Title: MICOS complex subunit (A0A0K8R833) in Ixodes ricinus

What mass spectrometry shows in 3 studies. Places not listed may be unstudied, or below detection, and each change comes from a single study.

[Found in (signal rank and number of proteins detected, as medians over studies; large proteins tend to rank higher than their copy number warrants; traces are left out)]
midgut | rank 490 of 820 (3 studies, 400 to 640)

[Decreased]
two days of feeding vs unfed — midgut of Ixodes ricinus nymphs — 1.9x (n=3)
fully fed vs unfed — midgut of Ixodes ricinus nymphs — 1.9x (n=3)